PF3D7_1006500 (Uncharacterized protein) in Plasmodium falciparum

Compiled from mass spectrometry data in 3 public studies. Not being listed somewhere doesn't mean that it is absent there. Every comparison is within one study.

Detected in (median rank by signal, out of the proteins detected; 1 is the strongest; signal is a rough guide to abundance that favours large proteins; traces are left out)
* asexual blood stage (Plasmodium falciparum with Homo sapiens) | no. 2400 of 5900 (1 study)
* cultured cells | no. 2200 of 3800 (2 studies, 1500 to 2900)
* gametocytes | no. 2600 of 4300 (1 study)